rpoZ (DNA-directed RNA polymerase subunit omega) in Francisella tularensis

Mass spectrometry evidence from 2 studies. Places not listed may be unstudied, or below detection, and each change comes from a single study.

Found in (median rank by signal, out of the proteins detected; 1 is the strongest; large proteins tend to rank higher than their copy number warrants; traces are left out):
- cultured cells [#500 of 1300 (1 study)]

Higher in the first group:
- lpxD1 null mutant vs wild type, both at 18 °C, in membrane-enriched fraction of Francisella tularensis subsp. novicida U112 cultures: 1.9× (n=3)

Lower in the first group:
- lpxD1 null mutant vs wild type, both at 37 °C, in membrane-enriched fraction of Francisella tularensis subsp. novicida U112 cultures: 2.6× (n=3)